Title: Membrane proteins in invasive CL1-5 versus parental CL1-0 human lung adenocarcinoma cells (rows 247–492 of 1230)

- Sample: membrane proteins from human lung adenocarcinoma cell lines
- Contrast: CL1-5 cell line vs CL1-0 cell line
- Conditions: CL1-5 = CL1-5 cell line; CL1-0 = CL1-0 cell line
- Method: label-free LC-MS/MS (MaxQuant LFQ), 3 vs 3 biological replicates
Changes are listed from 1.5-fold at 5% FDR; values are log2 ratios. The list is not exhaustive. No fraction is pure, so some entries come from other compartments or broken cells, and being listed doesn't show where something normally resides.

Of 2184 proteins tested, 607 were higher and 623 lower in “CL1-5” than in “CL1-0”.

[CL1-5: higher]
- PLXNA2 [O75051]: +2.3
- ATP13A3 [Q9H7F0]: +2.3
- WASHC4 [Q2M389]: +2.2
- RTN3 [O95197]: +2.2
- ITGA3 [P26006]: +2.2
- MAN2B1 [O00754]: +2.2
- HGS [O14964]: +2.2
- MGAT1 [P26572]: +2.2
- IFITM3/IFITM2/IFITM1 [Q01628]: +2.1
- ENDOD1 [O94919]: +2.1
- TMX3 [Q96JJ7]: +2.1
- TAPT1 [Q6NXT6]: +2.1
- GXYLT1 [Q4G148]: +2.1
- BLTP1 [Q2LD37]: +2.1
- SEMA4B [Q9NPR2]: +2.1
- ECE1 [P42892]: +2.1
- PGD [P52209]: +2.1
- PSME2 [Q9UL46]: +2.0
- FLNB [O75369]: +2.0
- RTN4 [Q9NQC3]: +2.0
- SLC6A6 [P31641]: +2.0
- CLIC1 [O00299]: +2.0
- RAB1B [Q9H0U4]: +2.0
- LONP2 [Q86WA8]: +2.0
- HEXB [P07686]: +2.0
- PGAP1 [Q75T13]: +2.0
- CTSD [P07339]: +2.0
- HPCAL1 [P37235]: +2.0
- MYORG [Q6NSJ0]: +2.0
- ATP1B1 [P05026]: +2.0
- AHNAK [Q09666]: +1.9
- WASHC5 [Q12768]: +1.9
- CD99 [P14209]: +1.9
- ARF6 [P62330]: +1.9
- MAN1A2 [O60476]: +1.9
- ELOVL5 [Q9NYP7]: +1.9
- GPC1 [P35052]: +1.9
- MGAT4B [Q9UQ53]: +1.9
- G6PD [P11413]: +1.9
- TCIRG1 [Q13488]: +1.9
- RAB12 [Q6IQ22]: +1.8
- ITM2C [Q9NQX7]: +1.8
- AKR1B1 [P15121]: +1.8
- ATL3 [Q6DD88]: +1.8
- RAB3B [P20337]: +1.8
- ABCB6 [Q9NP58]: +1.8
- LNPK [Q9C0E8]: +1.8
- ERMP1 [Q7Z2K6]: +1.8
- SERINC1 [Q9NRX5]: +1.8
- HFE [Q30201]: +1.8
- LDHA [P00338]: +1.8
- RAB31 [Q13636]: +1.8
- GOLM1 [Q8NBJ4]: +1.7
- GLA [P06280]: +1.7
- MSMO1 [Q15800]: +1.7
- UGCG [Q16739]: +1.7
- EHD1 [Q9H4M9]: +1.7
- PGAM1 [P18669]: +1.7
- GLS [O94925]: +1.7
- LRP8 [Q14114]: +1.7
- PGK1 [P00558]: +1.6
- H1-5 [P16401]: +1.6
- HMGCR [P04035]: +1.6
- CTAG1A [P78358]: +1.6
- TNFRSF10B [O14763]: +1.6
- DGKE [P52429]: +1.6
- TMEM245 [Q9H330]: +1.6

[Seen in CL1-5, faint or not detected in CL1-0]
- TXN [P10599]: 3/3 replicates
- SNX3 [O60493]: 3/3 replicates
- IL6ST [P40189]: 3/3 replicates
- TUBGCP2 [Q9BSJ2]: 3/3 replicates
- ENG [P17813]: 3/3 replicates
- EIF2S1 [P05198]: 3/3 replicates
- GCLM [P48507]: 3/3 replicates
- FKBP15 [Q5T1M5]: 3/3 replicates
- GSTO1 [P78417]: 3/3 replicates
- ABCC3 [O15438]: 3/3 replicates
- PLA2G15 [Q8NCC3]: 3/3 replicates
- GLO1 [Q04760]: 3/3 replicates
- GSN [P06396]: 3/3 replicates
- KPNA6/KPNA1/KPNA5 [O60684]: 3/3 replicates
- PNKD [Q8N490]: 3/3 replicates
- OSMR [Q99650]: 3/3 replicates
- ALDH2 [P05091]: 3/3 replicates
- DYSF [O75923]: 3/3 replicates
- RAC2 [P15153]: 3/3 replicates
- TAX1BP1 [Q86VP1]: 3/3 replicates
- CAVIN3 [Q969G5]: 3/3 replicates
- UXS1 [Q8NBZ7]: 3/3 replicates
- CD274 [Q9NZQ7]: 3/3 replicates
- EHD2 [Q9NZN4]: 3/3 replicates
- LY75/CD302 [O60449]: 3/3 replicates
- LY6K [Q17RY6]: 3/3 replicates
- EFHD2 [Q96C19]: 3/3 replicates
- UGP2 [Q16851]: 3/3 replicates
- GSTM3 [P21266]: 3/3 replicates
- TPST1 [O60507]: 3/3 replicates
- COL6A3 [P12111]: 3/3 replicates
- BCKDK [O14874]: 3/3 replicates
- ITCH [Q96J02]: 3/3 replicates
- LGALS8 [O00214]: 3/3 replicates
- ADAR [P55265]: 3/3 replicates
- MGAT5 [Q09328]: 3/3 replicates
- MFSD1 [Q9H3U5]: 3/3 replicates
- CCDC77 [Q9BR77]: 3/3 replicates
- PLOD2 [O00469]: 3/3 replicates
- OCIAD2 [Q56VL3]: 3/3 replicates
- DHRSX [Q8N5I4]: 3/3 replicates
- PIK3R4 [Q99570]: 3/3 replicates
- HAS3/HAS2 [O00219]: 3/3 replicates
- RFTN1 [Q14699]: 3/3 replicates
- SLC66A2 [Q8N2U9]: 3/3 replicates
- SLC14A1 [Q13336]: 3/3 replicates
- DPYSL2 [Q16555]: 3/3 replicates
- POGLUT3 [Q7Z4H8]: 3/3 replicates
- S100A16 [Q96FQ6]: 3/3 replicates
- PCNT [O95613]: 3/3 replicates
- DOCK4 [Q8N1I0]: 3/3 replicates
- SERPINE2 [P07093]: 3/3 replicates
- MET [P08581]: 3/3 replicates
- PNPLA8 [Q9NP80]: 3/3 replicates
- GPC6 [Q9Y625]: 3/3 replicates
- NDFIP2 [Q9NV92]: 3/3 replicates
- PEAR1 [Q5VY43]: 3/3 replicates

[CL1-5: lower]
- COX5B [P10606]: -2.2
- SLC7A6 [Q92536]: -2.2
- ETFA [P13804]: -2.2
- SFPQ [P23246]: -2.2
- GDPD1 [Q8N9F7]: -2.2
- TRPM7 [Q96QT4]: -2.2
- FERMT2 [Q96AC1]: -2.1
- UGGT1 [Q9NYU2]: -2.1
- TSPAN33 [Q86UF1]: -2.1
- COX6C [P09669]: -2.1
- EPRS1 [P07814]: -2.1
- CNNM4 [Q6P4Q7]: -2.1
- NAGPA [Q9UK23]: -2.1
- SLIRP [Q9GZT3]: -2.1
- SLC25A10 [Q9UBX3]: -2.1
- SNTB2 [Q13425]: -2.1
- SLC1A5 [Q15758]: -2.0
- EMD [P50402]: -2.0
- SLC29A1 [Q99808]: -2.0
- HNRNPA3 [P51991]: -2.0
- AIMP2 [Q13155]: -2.0
- UTRN [P46939]: -2.0
- HNRNPA0 [Q13151]: -2.0
- SLC39A14 [Q15043]: -2.0
- TRPM4 [Q8TD43]: -2.0
- MYO1C [O00159]: -1.9
- EPHB4 [P54760]: -1.9
- ATP2B4 [P23634]: -1.9
- PRKAG1 [P54619]: -1.9
- AP2A2 [O94973]: -1.9
- SLC25A20 [O43772]: -1.9
- TMEM135 [Q86UB9]: -1.9
- NDUFA4 [O00483]: -1.9
- SLC7A1 [P30825]: -1.9
- SYNGR2 [O43760]: -1.9
- TLCD1 [Q96CP7]: -1.9
- SNRPD3 [P62318]: -1.9
- AIFM1 [O95831]: -1.9
- MT-CO2 [P00403]: -1.9
- NONO [Q15233]: -1.9
- AP2M1 [Q96CW1]: -1.9
- FNDC3A [Q9Y2H6]: -1.9
- ALDH7A1 [P49419]: -1.9
- NUP210 [Q8TEM1]: -1.9
- SDF2L1 [Q9HCN8]: -1.9
- DBN1 [Q16643]: -1.9
- SLC29A3 [Q9BZD2]: -1.8
- SLC44A2 [Q8IWA5]: -1.8
- SERPINH1 [P50454]: -1.8
- HNRNPA2B1 [P22626]: -1.8
- LRRC1 [Q9BTT6]: -1.8
- MAVS [Q7Z434]: -1.8
- GNAI1 [P63096]: -1.8
- KTN1 [Q86UP2]: -1.8
- EPB41L2 [O43491]: -1.8
- PRKCSH [P14314]: -1.8
- HNRNPL [P14866]: -1.8
- MDH2 [P40926]: -1.8
- CALR [P27797]: -1.8
- MYH10 [P35580]: -1.7
- ARL15 [Q9NXU5]: -1.7
- FAM241B [Q96D05]: -1.7
- CALU [O43852]: -1.7
- SCRIB [Q14160]: -1.7
- DNAJC1 [Q96KC8]: -1.7
- SLC5A6 [Q9Y289]: -1.7
- PTK7 [Q13308]: -1.7
- MATR3 [P43243]: -1.7

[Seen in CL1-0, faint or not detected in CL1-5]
- NDUFAF2 [Q8N183]: 3/3 replicates
- ULBP1 [Q9BZM6]: 3/3 replicates
- PIGM [Q9H3S5]: 3/3 replicates
- FARP1 [Q9Y4F1]: 3/3 replicates
- FH [P07954]: 3/3 replicates
- BAIAP2L1 [Q9UHR4]: 3/3 replicates
- ATP2A3 [Q93084]: 3/3 replicates
- KIAA1549 [Q9HCM3]: 3/3 replicates
- CPT1C [Q8TCG5]: 3/3 replicates
- HNRNPF [P52597]: 3/3 replicates
- TMEM209 [Q96SK2]: 3/3 replicates
- API5 [Q9BZZ5]: 3/3 replicates
- RCN2 [Q14257]: 3/3 replicates
- EXOC4 [Q96A65]: 3/3 replicates
- PRDX2 [P32119]: 3/3 replicates
- SNX13 [Q9Y5W8]: 3/3 replicates
- ELFN1 [P0C7U0]: 3/3 replicates
- MCM3 [P25205]: 3/3 replicates
- RTN4R [Q9BZR6]: 3/3 replicates
- ASPHD2 [Q6ICH7]: 3/3 replicates
- TMEM38A [Q9H6F2]: 3/3 replicates
- SLC45A4 [Q5BKX6]: 3/3 replicates
- SLC38A10 [Q9HBR0]: 3/3 replicates
- EEF1E1 [O43324]: 3/3 replicates
- MRPL19 [P49406]: 3/3 replicates
- ELAVL1 [Q15717]: 3/3 replicates
- SYNE2 [Q8WXH0]: 3/3 replicates
- MYO1D [O94832]: 3/3 replicates
- SNRPA1 [P09661]: 3/3 replicates
- PXDN [Q92626]: 3/3 replicates
- PALD1 [Q9ULE6]: 3/3 replicates
- KIF1A [Q12756]: 3/3 replicates
- TPCN2 [Q8NHX9]: 3/3 replicates
- MAP2K2 [P36507]: 3/3 replicates
- TMEM63C [Q9P1W3]: 3/3 replicates
- MANF [P55145]: 3/3 replicates
- SLC25A23 [Q9BV35]: 3/3 replicates
- SARM1 [Q6SZW1]: 3/3 replicates
- CYFIP2 [Q96F07]: 3/3 replicates
- THOC2 [Q8NI27]: 3/3 replicates
- DOCK10 [Q96BY6]: 3/3 replicates
- CYP26B1 [Q9NR63]: 3/3 replicates
- PTCH1 [Q13635]: 3/3 replicates
- L1CAM [P32004]: 3/3 replicates
- SOD2 [P04179]: 3/3 replicates
- MOSPD3 [O75425]: 3/3 replicates
- CDH10 [Q9Y6N8]: 3/3 replicates
- MARCKSL1 [P49006]: 3/3 replicates
- CHPF [Q8IZ52]: 3/3 replicates
- DECR2 [Q9NUI1]: 3/3 replicates
- PTGIS [Q16647]: 3/3 replicates
- PDCD11 [Q14690]: 3/3 replicates
- DTNB/DTNA [O60941]: 3/3 replicates
- PLXNB1 [O43157]: 3/3 replicates